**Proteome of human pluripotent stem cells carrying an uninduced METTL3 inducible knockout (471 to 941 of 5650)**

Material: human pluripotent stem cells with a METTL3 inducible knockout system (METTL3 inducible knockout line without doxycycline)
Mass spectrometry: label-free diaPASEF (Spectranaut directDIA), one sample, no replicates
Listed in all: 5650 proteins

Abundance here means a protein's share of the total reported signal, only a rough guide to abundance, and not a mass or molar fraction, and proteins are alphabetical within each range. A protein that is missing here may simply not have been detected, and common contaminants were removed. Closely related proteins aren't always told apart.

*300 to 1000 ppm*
gene,protein name
ABCF1,ATP-binding cassette sub-family F member 1
ACAA2,"3-ketoacyl-CoA thiolase, mitochondrial"
ACAT1,"Acetyl-CoA acetyltransferase, mitochondrial"
ACOT7,Cytosolic acyl coenzyme A thioester hydrolase
ACP1,Low molecular weight phosphotyrosine protein phosphatase
ACTR2,Actin-related protein 2
ADAR,Double-stranded RNA-specific adenosine deaminase
AHSA1,Activator of 90 kDa heat shock protein ATPase homolog 1
AIFM1,"Apoptosis-inducing factor 1, mitochondrial"
AKR1B1,Aldo-keto reductase family 1 member B1
ALDH1B1,"Aldehyde dehydrogenase X, mitochondrial"
ALDH7A1,Alpha-aminoadipic semialdehyde dehydrogenase
ALPL,"Alkaline phosphatase, tissue-nonspecific isozyme"
AP2A1,AP-2 complex subunit alpha-1
AP2M1,AP-2 complex subunit mu
ARCN1,Coatomer subunit delta
ARHGDIA,Rho GDP-dissociation inhibitor 1
ATP1A3,Sodium/potassium-transporting ATPase subunit alpha-3
ATP2A2,Sarcoplasmic/endoplasmic reticulum calcium ATPase 2
ATP5F1C,"ATP synthase F(1) complex subunit gamma, mitochondrial"
BRIX1,Ribosome biogenesis protein BRX1 homolog
BTF3,Transcription factor BTF3
BUB3,Mitotic checkpoint protein BUB3
BUD13,BUD13 homolog
CAD,Multifunctional protein CAD
CAP1,Adenylyl cyclase-associated protein 1
CAPZB,F-actin-capping protein subunit beta
CBX3,Chromobox protein homolog 3
CDC42,Cell division control protein 42 homolog
CDK1,Cyclin-dependent kinase 1
CHD4,Chromodomain-helicase-DNA-binding protein 4
CKAP4,Cytoskeleton-associated protein 4
CKMT1A,"Creatine kinase U-type, mitochondrial"
CLDN6,Claudin-6
CLIC4,Chloride intracellular channel protein 4
CLTA,Clathrin light chain A
CNBP,CCHC-type zinc finger nucleic acid binding protein
CNDP2,Cytosolic non-specific dipeptidase
CNN3,Calponin-3
CNPY2,Protein canopy homolog 2
COA4,"Cytochrome c oxidase assembly factor 4 homolog, mitochondrial"
COPA,Coatomer subunit alpha
COPB1,Coatomer subunit beta
COPB2,Coatomer subunit beta'
COX5A,"Cytochrome c oxidase subunit 5A, mitochondrial"
COX5B,"Cytochrome c oxidase subunit 5B, mitochondrial"
COX6B1,Cytochrome c oxidase subunit 6B1
CPSF6,Cleavage and polyadenylation specificity factor subunit 6
CRABP2,Cellular retinoic acid-binding protein 2
CSDE1,Cold shock domain-containing protein E1
CSE1L,Exportin-2
CSNK2A1,Casein kinase II subunit alpha
CSNK2B,Casein kinase II subunit beta
CSTB,Cystatin-B
CTSD,Cathepsin D
CYB5B,Cytochrome b5 type B
CYC1,"Cytochrome c1, heme protein, mitochondrial"
DARS1,"Aspartate--tRNA ligase, cytoplasmic"
DAZAP1,DAZ-associated protein 1
DCTPP1,dCTP pyrophosphatase 1
DDB1,DNA damage-binding protein 1
DDT,D-dopachrome decarboxylase
DDX1,ATP-dependent RNA helicase DDX1
DDX3X,ATP-dependent RNA helicase DDX3X
DDX42,ATP-dependent RNA helicase DDX42
DEK,Protein DEK
DKC1,H/ACA ribonucleoprotein complex subunit DKC1
DLAT,"Dihydrolipoyllysine-residue acetyltransferase component of pyruvate dehydrogenase complex, mitochondrial"
DLST,"Dihydrolipoyllysine-residue succinyltransferase component of 2-oxoglutarate dehydrogenase complex, mitochondrial"
DNAJA1,DnaJ homolog subfamily A member 1
DNAJA2,DnaJ homolog subfamily A member 2
DNMT3A,DNA (cytosine-5)-methyltransferase 3A
DPYSL2,Dihydropyrimidinase-related protein 2
DUT,"Deoxyuridine 5'-triphosphate nucleotidohydrolase, mitochondrial"
DYNC1H1,Cytoplasmic dynein 1 heavy chain 1
ECH1,"Delta(3,5)-Delta(2,4)-dienoyl-CoA isomerase, mitochondrial"
EDF1,Endothelial differentiation-related factor 1
EFTUD2,116 kDa U5 small nuclear ribonucleoprotein component
EIF1AX,"Eukaryotic translation initiation factor 1A, X-chromosomal"
EIF1B,Eukaryotic translation initiation factor 1b
EIF2S2,Eukaryotic translation initiation factor 2 subunit 2
EIF2S3,Eukaryotic translation initiation factor 2 subunit 3
EIF3B,Eukaryotic translation initiation factor 3 subunit B
EIF3D,Eukaryotic translation initiation factor 3 subunit D
EIF3E,Eukaryotic translation initiation factor 3 subunit E
EIF3F,Eukaryotic translation initiation factor 3 subunit F
EIF3G,Eukaryotic translation initiation factor 3 subunit G
EIF3I,Eukaryotic translation initiation factor 3 subunit I
EIF3L,Eukaryotic translation initiation factor 3 subunit L
EIF4B,Eukaryotic translation initiation factor 4B
EIF6,Eukaryotic translation initiation factor 6
ENO2,Gamma-enolase
EPRS1,Bifunctional glutamate/proline--tRNA ligase
ETFB,Electron transfer flavoprotein subunit beta
EWSR1,RNA-binding protein EWS
FAM136A,Protein FAM136A
FAM98B,Protein FAM98B
FDFT1,Squalene synthase
FDPS,Farnesyl pyrophosphate synthase
FKBP3,Peptidyl-prolyl cis-trans isomerase FKBP3
FLNC,Filamin-C
G3BP2,Ras GTPase-activating protein-binding protein 2
GARS1,Glycine--tRNA ligase
GART,Trifunctional purine biosynthetic protein adenosine-3
GET3,ATPase GET3
GJA1,Gap junction alpha-1 protein
GLRX3,Glutaredoxin-3
GLUD1,"Glutamate dehydrogenase 1, mitochondrial"
GMPS,GMP synthase [glutamine-hydrolyzing]
GNAI2,Guanine nucleotide-binding protein G(i) subunit alpha-2
GOT1,"Aspartate aminotransferase, cytoplasmic"
GRPEL1,"GrpE protein homolog 1, mitochondrial"
GSN,Gelsolin
GSPT1,Eukaryotic peptide chain release factor GTP-binding subunit ERF3A
GSTO1,Glutathione S-transferase omega-1
GTF2I,General transcription factor II-I
GTPBP4,GTP-binding protein 4
H1-0,Histone H1.0
HADHB,"Trifunctional enzyme subunit beta, mitochondrial"
HARS1,"Histidine--tRNA ligase, cytoplasmic"
HK1,Hexokinase-1
HM13,Signal peptide peptidase
HNRNPH3,Heterogeneous nuclear ribonucleoprotein H3
HSD17B10,3-hydroxyacyl-CoA dehydrogenase type-2
HSD17B12,Very-long-chain 3-oxoacyl-CoA reductase
HSD17B4,Peroxisomal multifunctional enzyme type 2
IARS1,"Isoleucine--tRNA ligase, cytoplasmic"
IDH2,"Isocitrate dehydrogenase [NADP], mitochondrial"
IPO7,Importin-7
ISYNA1,Inositol-3-phosphate synthase 1
JPT2,Jupiter microtubule associated homolog 2
KPNA6,Importin subunit alpha-7
LARS1,"Leucine--tRNA ligase, cytoplasmic"
LONP1,"Lon protease homolog, mitochondrial"
LRRC47,Leucine-rich repeat-containing protein 47
LSM2,U6 snRNA-associated Sm-like protein LSm2
LSM4,U6 snRNA-associated Sm-like protein LSm4
LTA4H,Leukotriene A-4 hydrolase
MAGOHB,Protein mago nashi homolog 2
MANF,Mesencephalic astrocyte-derived neurotrophic factor
MAP1B,Microtubule-associated protein 1B
MAPK1IP1L,MAPK-interacting and spindle-stabilizing protein-like
MAPRE1,Microtubule-associated protein RP/EB family member 1
MARS1,"Methionine--tRNA ligase, cytoplasmic"
MATR3,Matrin-3
MCM4,DNA replication licensing factor MCM4
MCM7,DNA replication licensing factor MCM7
MGST1,Microsomal glutathione S-transferase 1
MLEC,Malectin
MSH2,DNA mismatch repair protein Msh2
MSH6,DNA mismatch repair protein Msh6
MTHFD1,"C-1-tetrahydrofolate synthase, cytoplasmic"
MTPN,Myotrophin
NAA15,"N-alpha-acetyltransferase 15, NatA auxiliary subunit"
NARS1,"Asparagine--tRNA ligase, cytoplasmic"
NAT10,RNA cytidine acetyltransferase
NDUFAB1,"Acyl carrier protein, mitochondrial"
NDUFB10,NADH dehydrogenase [ubiquinone] 1 beta subcomplex subunit 10
NOC2L,Nucleolar complex protein 2 homolog
NOP56,Nucleolar protein 56
NPEPPS,Puromycin-sensitive aminopeptidase
NPM3,Nucleoplasmin-3
NSDHL,"Sterol-4-alpha-carboxylate 3-dehydrogenase, decarboxylating"
NSUN2,RNA cytosine C(5)-methyltransferase NSUN2
NUDT21,Cleavage and polyadenylation specificity factor subunit 5
NUP93,Nuclear pore complex protein Nup93
OGDH,2-oxoglutarate dehydrogenase complex component E1
OLA1,Obg-like ATPase 1
OTUB1,Ubiquitin thioesterase OTUB1
PDAP1,28 kDa heat- and acid-stable phosphoprotein
PGM1,Phosphoglucomutase-1
PGRMC2,Membrane-associated progesterone receptor component 2
PLD3,5'-3' exonuclease PLD3
PODXL,Podocalyxin
POR,NADPH--cytochrome P450 reductase
PPA1,Inorganic pyrophosphatase
PPAT,Amidophosphoribosyltransferase
PPM1G,Protein phosphatase 1G
PPP1CC,Serine/threonine-protein phosphatase PP1-gamma catalytic subunit
PRDX2,Peroxiredoxin-2
PRDX4,Peroxiredoxin-4
PRPF19,Pre-mRNA-processing factor 19
PSMA3,Proteasome subunit alpha type-3
PSMA4,Proteasome subunit alpha type-4
PSMA5,Proteasome subunit alpha type-5
PSMA7,Proteasome subunit alpha type-7
PSMB2,Proteasome subunit beta type-2
PSMB6,Proteasome subunit beta type-6
PSMC1,26S proteasome regulatory subunit 4
PSMC4,26S proteasome regulatory subunit 6B
PSMC6,26S proteasome regulatory subunit 10B
PSMD1,26S proteasome non-ATPase regulatory subunit 1
PSMD11,26S proteasome non-ATPase regulatory subunit 11
PSMD12,26S proteasome non-ATPase regulatory subunit 12
PSMD14,26S proteasome non-ATPase regulatory subunit 14
PSMD2,26S proteasome non-ATPase regulatory subunit 2
PSMD3,26S proteasome non-ATPase regulatory subunit 3
PSMD8,26S proteasome non-ATPase regulatory subunit 8
PSME4,Proteasome activator complex subunit 4
PUF60,Poly(U)-binding-splicing factor PUF60
PYCR1,"Pyrroline-5-carboxylate reductase 1, mitochondrial"
PYM1,Partner of Y14 and mago
RAB10,Ras-related protein Rab-10
RAB11A,Ras-related protein Rab-11A
RAB1A,Ras-related protein Rab-1A
RAB2A,Ras-related protein Rab-2A
RANBP2,E3 SUMO-protein ligase RanBP2
RANGAP1,Ran GTPase-activating protein 1
RARS1,"Arginine--tRNA ligase, cytoplasmic"
RBBP4,Histone-binding protein RBBP4
RBM14,RNA-binding protein 14
RBM39,RNA-binding protein 39
RBM4,RNA-binding protein 4
RCC1,Regulator of chromosome condensation
RNPS1,RNA-binding protein with serine-rich domain 1
RPA1,Replication protein A 70 kDa DNA-binding subunit
RPL13A,Large ribosomal subunit protein uL13
RPL37A,Large ribosomal subunit protein eL43
RPS23,Small ribosomal subunit protein uS12
RPS27,Small ribosomal subunit protein eS27
RPS29,Small ribosomal subunit protein uS14
RTCB,RNA-splicing ligase RtcB homolog
RTN4,Reticulon-4
SAE1,SUMO-activating enzyme subunit 1
SALL4,Sal-like protein 4
SCD,Stearoyl-CoA desaturase
SEC61B,Protein transport protein Sec61 subunit beta
SEPTIN7,Septin-7
SEPTIN9,Septin-9
SF1,Splicing factor 1
SF3A1,Splicing factor 3A subunit 1
SF3B3,Splicing factor 3B subunit 3
SLC25A11,Mitochondrial 2-oxoglutarate/malate carrier protein
SLC25A13,"Electrogenic aspartate/glutamate antiporter SLC25A13, mitochondrial"
SLC2A1,"Solute carrier family 2, facilitated glucose transporter member 1"
SMARCA5,SWI/SNF-related matrix-associated actin-dependent regulator of chromatin subfamily A member 5
SNRNP200,U5 small nuclear ribonucleoprotein 200 kDa helicase
SNRNP70,U1 small nuclear ribonucleoprotein 70 kDa
SNRPA1,U2 small nuclear ribonucleoprotein A'
SNRPE,Small nuclear ribonucleoprotein E
SNRPF,Small nuclear ribonucleoprotein F
SNRPG,Small nuclear ribonucleoprotein G
SOD1,Superoxide dismutase [Cu-Zn]
SOD2,"Superoxide dismutase [Mn], mitochondrial"
SPTBN1,"Spectrin beta chain, non-erythrocytic 1"
SRM,Spermidine synthase
SRP14,Signal recognition particle 14 kDa protein
SRSF4,Serine/arginine-rich splicing factor 4
SSBP1,"Single-stranded DNA-binding protein, mitochondrial"
SSR1,Translocon-associated protein subunit alpha
SSR4,Translocon-associated protein subunit delta
STOML2,"Stomatin-like protein 2, mitochondrial"
STT3A,Dolichyl-diphosphooligosaccharide--protein glycosyltransferase subunit STT3A
SURF4,Surfeit locus protein 4
TCEA1,Transcription elongation factor A protein 1
THRAP3,Thyroid hormone receptor-associated protein 3
TIMM8A,Mitochondrial import inner membrane translocase subunit Tim8 A
TIMM8B,Mitochondrial import inner membrane translocase subunit Tim8 B
TM9SF3,Transmembrane 9 superfamily member 3
TMX1,Thioredoxin-related transmembrane protein 1
TOMM22,Mitochondrial import receptor subunit TOM22 homolog
TOMM70,Mitochondrial import receptor subunit TOM70
TPD52L2,Tumor protein D54
TPM3,Tropomyosin alpha-3 chain
TPM4,Tropomyosin alpha-4 chain
TPT1,Translationally-controlled tumor protein
TRAP1,"Heat shock protein 75 kDa, mitochondrial"
TRMT112,Multifunctional methyltransferase subunit TRM112-like protein
TSN,Translin
TUBB6,Tubulin beta-6 chain
TXNDC17,Thioredoxin domain-containing protein 17
TXNDC5,Thioredoxin domain-containing protein 5
TXNL1,Thioredoxin-like protein 1
UBA2,SUMO-activating enzyme subunit 2
UBE2D3/UBE2D2,Ubiquitin-conjugating enzyme E2 D3
UBE2K,Ubiquitin-conjugating enzyme E2 K
UBQLN1,Ubiquilin-1
UGGT1,UDP-glucose:glycoprotein glucosyltransferase 1
UQCRC1,"Cytochrome b-c1 complex subunit 1, mitochondrial"
UQCRFS1,"Cytochrome b-c1 complex subunit Rieske, mitochondrial"
VAPB,Vesicle-associated membrane protein-associated protein B/C
VARS1,Valine--tRNA ligase
VCL,Vinculin
WARS1,"Tryptophan--tRNA ligase, cytoplasmic"
WDR43,WD repeat-containing protein 43
XPO1,Exportin-1
YBX3,Y-box-binding protein 3

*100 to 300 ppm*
gene,protein
ABCE1,ATP-binding cassette sub-family E member 1
ACAT2,"Acetyl-CoA acetyltransferase, cytosolic"
ACSL3,Fatty acid CoA ligase Acsl3
ACTL6A,Actin-like protein 6A
ACTN4,Alpha-actinin-4
ADSS2,Adenylosuccinate synthetase isozyme 2
AIMP2,Aminoacyl tRNA synthase complex-interacting multifunctional protein 2
AK4,"Adenylate kinase 4, mitochondrial"
AKR1A1,Aldo-keto reductase family 1 member A1
APEH,Acylamino-acid-releasing enzyme
ARF4,ADP-ribosylation factor 4
ARF5,ADP-ribosylation factor 5
ARG2,"Arginase-2, mitochondrial"
ARHGAP1,Rho GTPase-activating protein 1
ARID3B,AT-rich interactive domain-containing protein 3B
ARL2,ADP-ribosylation factor-like protein 2
ARPC2,Actin-related protein 2/3 complex subunit 2
ASNS,Asparagine synthetase [glutamine-hydrolyzing]
ATAD3A,ATPase family AAA domain-containing protein 3A
ATP1A1,Sodium/potassium-transporting ATPase subunit alpha-1
ATP5PB,"ATP synthase peripheral stalk subunit b, mitochondrial"
BCAP31,B-cell receptor-associated protein 31
BCCIP,BRCA2 and CDKN1A-interacting protein
BYSL,Bystin
CAPNS1,Calpain small subunit 1
CAPZA2,F-actin-capping protein subunit alpha-2
CARHSP1,Calcium-regulated heat-stable protein 1
CARS1,"Cysteine--tRNA ligase, cytoplasmic"
CBR3,Carbonyl reductase [NADPH] 3
CBS,Cystathionine beta-synthase
CBX5,Chromobox protein homolog 5
CCAR2,Cell cycle and apoptosis regulator protein 2
CEBPZ,CCAAT/enhancer-binding protein zeta
CHMP1A,Charged multivesicular body protein 1a
CIRBP,Cold-inducible RNA-binding protein
CKAP5,Cytoskeleton-associated protein 5
CLTCL1,Clathrin heavy chain 2
COA7,Cytochrome c oxidase assembly factor 7
CPNE1,Copine-1
CTBP1,C-terminal-binding protein 1
CTNNA1,Catenin alpha-1
CTNND1,Catenin delta-1
CTPS1,CTP synthase 1
CTSC,Dipeptidyl peptidase 1
CTTN,Src substrate cortactin
CUTA,Protein CutA
DBI,Acyl-CoA-binding protein
DDX18,ATP-dependent RNA helicase DDX18
DDX19A,ATP-dependent RNA helicase DDX19A
DNAJB1,DnaJ homolog subfamily B member 1
DNAJB11,DnaJ homolog subfamily B member 11
DNAJC8,DnaJ homolog subfamily C member 8
DYNLL2,"Dynein light chain 2, cytoplasmic"
ECHS1,"Enoyl-CoA hydratase, mitochondrial"
ECI1,"Enoyl-CoA delta isomerase 1, mitochondrial"
EIF3K,Eukaryotic translation initiation factor 3 subunit K
EIF5,Eukaryotic translation initiation factor 5
ELOC,Elongin-C
EMG1,Ribosomal RNA small subunit methyltransferase NEP1
ERLIN2,Erlin-2
ETFA,"Electron transfer flavoprotein subunit alpha, mitochondrial"
F11R,Junctional adhesion molecule A
FARSB,Phenylalanine--tRNA ligase beta subunit
FKBP10,Peptidyl-prolyl cis-trans isomerase FKBP10
FKBP1A,Peptidyl-prolyl cis-trans isomerase FKBP1A
G6PD,Glucose-6-phosphate 1-dehydrogenase
GCSH,"Glycine cleavage system H protein, mitochondrial"
GLOD4,Glyoxalase domain-containing protein 4
GNPDA1,Glucosamine-6-phosphate deaminase 1
HADH,"Hydroxyacyl-coenzyme A dehydrogenase, mitochondrial"
HDAC2,Histone deacetylase 2
HDLBP,Vigilin
HMGB2,High mobility group protein B2
HMGN1,Non-histone chromosomal protein HMG-14
HNRNPUL2,Heterogeneous nuclear ribonucleoprotein U-like protein 2
HPRT1,Hypoxanthine-guanine phosphoribosyltransferase
HSPB1,Heat shock protein beta-1
IDI1,Isopentenyl-diphosphate Delta-isomerase 1
IVD,"Isovaleryl-CoA dehydrogenase, mitochondrial"
KPNA3,Importin subunit alpha-4
LAP3,Cytosol aminopeptidase
LASP1,LIM and SH3 domain protein 1
LUC7L2,Putative RNA-binding protein Luc7-like 2
MACROH2A1,Core histone macro-H2A.1
MAP1S,Microtubule-associated protein 1S
MESD,LRP chaperone MESD
MSN,Moesin
MTA3,Metastasis-associated protein MTA3
MTCH1,Mitochondrial carrier homolog 1
MTCH2,Mitochondrial carrier homolog 2
MTHFD2,"Bifunctional methylenetetrahydrofolate dehydrogenase/cyclohydrolase, mitochondrial"
MYBBP1A,Myb-binding protein 1A
NAMPT,Nicotinamide phosphoribosyltransferase
NDUFA4,Cytochrome c oxidase subunit NDUFA4
NIPSNAP1,Protein NipSnap homolog 1
NSFL1C,NSFL1 cofactor p47
NUP155,Nuclear pore complex protein Nup155
NUP50,Nuclear pore complex protein Nup50
NUTF2,Nuclear transport factor 2
OXCT1,"Succinyl-CoA:3-ketoacid coenzyme A transferase 1, mitochondrial"
PABPN1,Polyadenylate-binding protein 2
PAFAH1B1,Platelet-activating factor acetylhydrolase IB subunit beta
PAK1,Serine/threonine-protein kinase PAK 1
PBDC1,Protein PBDC1
PCMT1,Protein-L-isoaspartate(D-aspartate) O-methyltransferase
PCNP,PEST proteolytic signal-containing nuclear protein
PDCD11,Protein RRP5 homolog
PDLIM1,PDZ and LIM domain protein 1
PFN2,Profilin-2
PGLS,6-phosphogluconolactonase
PNN,Pinin
POTEF,POTE ankyrin domain family member F
POU5F1,"POU domain, class 5, transcription factor 1"
PPIH,Peptidyl-prolyl cis-trans isomerase H
PPIL1,Peptidyl-prolyl cis-trans isomerase-like 1
PPP1CB,Serine/threonine-protein phosphatase PP1-beta catalytic subunit
PPP2R2A,Serine/threonine-protein phosphatase 2A 55 kDa regulatory subunit B alpha isoform
PPT1,Palmitoyl-protein thioesterase 1
PRPF40A,Pre-mRNA-processing factor 40 homolog A
PRPS1,Ribose-phosphate pyrophosphokinase 1
PSMA2,Proteasome subunit alpha type-2
PSMB1,Proteasome subunit beta type-1
PSMB3,Proteasome subunit beta type-3
PSMB5,Proteasome subunit beta type-5
PSMD13,26S proteasome non-ATPase regulatory subunit 13
PYCR2,Pyrroline-5-carboxylate reductase 2
QARS1,Glutamine--tRNA ligase
RAB6A,Ras-related protein Rab-6A
RALA,Ras-related protein Ral-A
RAP1B,Ras-related protein Rap-1b
RCN1,Reticulocalbin-1
RIF1,Telomere-associated protein RIF1
RPA3,Replication protein A 14 kDa subunit
RPL35A,Large ribosomal subunit protein eL33
RPLP1,Large ribosomal subunit protein P1
RRBP1,Ribosome-binding protein 1
RRP12,RRP12-like protein
RRP1B,Ribosomal RNA processing protein 1 homolog B
RRS1,Ribosome biogenesis regulatory protein homolog
SCP2,Sterol carrier protein 2
SDHA,"Succinate dehydrogenase [ubiquinone] flavoprotein subunit, mitochondrial"
SEC13,Protein SEC13 homolog
SEC61A1,Protein transport protein Sec61 subunit alpha isoform 1
SEC61G,Protein transport protein Sec61 subunit gamma
SF3A3,Splicing factor 3A subunit 3
SGTA,Small glutamine-rich tetratricopeptide repeat-containing protein alpha
SIX5,Homeobox protein SIX5
SLC16A1,Monocarboxylate transporter 1
SLC1A5,Neutral amino acid transporter B(0)
SLC25A24,Mitochondrial adenyl nucleotide antiporter SLC25A24
SLIRP,"SRA stem-loop-interacting RNA-binding protein, mitochondrial"
SMARCA4,SWI/SNF-related matrix-associated actin-dependent regulator of chromatin subfamily A member 4
SMARCC1,SWI/SNF complex subunit SMARCC1
SNRNP40,U5 small nuclear ribonucleoprotein 40 kDa protein
SNRPD1,Small nuclear ribonucleoprotein Sm D1
SPCS2,Signal peptidase complex subunit 2
SPTAN1,"Spectrin alpha chain, non-erythrocytic 1"
SRI,Sorcin
SRRM2,Serine/arginine repetitive matrix protein 2
SRRT,Serrate RNA effector molecule homolog
SRSF6,Serine/arginine-rich splicing factor 6
STRAP,Serine-threonine kinase receptor-associated protein
SUMO1,Small ubiquitin-related modifier 1
TBCB,Tubulin-folding cofactor B
TCERG1,Transcription elongation regulator 1
TCOF1,Treacle protein
TFAM,"Transcription factor A, mitochondrial"
TIMM44,Mitochondrial import inner membrane translocase subunit TIM44
TM9SF2,Transmembrane 9 superfamily member 2
TMED2,Transmembrane emp24 domain-containing protein 2
TPR,Nucleoprotein TPR
TTLL12,Tubulin--tyrosine ligase-like protein 12
U2AF1,Splicing factor U2AF 35 kDa subunit
UBE2I,SUMO-conjugating enzyme UBC9
UMPS,Uridine 5'-monophosphate synthase
UQCRC2,"Cytochrome b-c1 complex subunit 2, mitochondrial"
USO1,General vesicular transport factor p115
USP5,Ubiquitin carboxyl-terminal hydrolase 5
USP7,Ubiquitin carboxyl-terminal hydrolase 7
VTA1,Vacuolar protein sorting-associated protein VTA1 homolog
WDHD1,WD repeat and HMG-box DNA-binding protein 1
WDR18,WD repeat-containing protein 18
YTHDF2,YTH domain-containing family protein 2
ZYX,Zyxin